Sus scrofa MYL7 (Myosin regulatory light chain 2, atrial isoform)

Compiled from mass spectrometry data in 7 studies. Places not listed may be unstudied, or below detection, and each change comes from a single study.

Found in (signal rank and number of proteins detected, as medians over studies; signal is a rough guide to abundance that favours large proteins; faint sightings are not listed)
* right atrium; #19 of 5200 (1 study)
* left atrium; #22 of 5200 (1 study)
* right ventricle; #210 of 5000 (1 study)
* left ventricle; #250 of 5000 (1 study)
* heart; #260 of 1700 (3 studies, 10 to 520)
* heart left ventricle; #840 of 2400 (2 studies, 710 to 980)

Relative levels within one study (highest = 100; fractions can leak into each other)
* right atrium 100, left atrium 87, right ventricle 14, left ventricle 11

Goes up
* longissimus dorsi muscle of large-body Lijiang pigs; 6 months vs 0 months old, large-body Lijiang pigs: 2.4-fold (n=3)
* longissimus dorsi muscle of small-body Lijiang pigs; 6 months vs 0 months old, small-body Lijiang pigs: 2.7-fold (n=3)

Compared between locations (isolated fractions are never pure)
* heart tissue biopsies of pigs; left atrium vs left ventricle: 6.9-fold higher (n=3)
* heart tissue biopsies of pigs; right atrium vs right ventricle: 6.2-fold higher (n=3)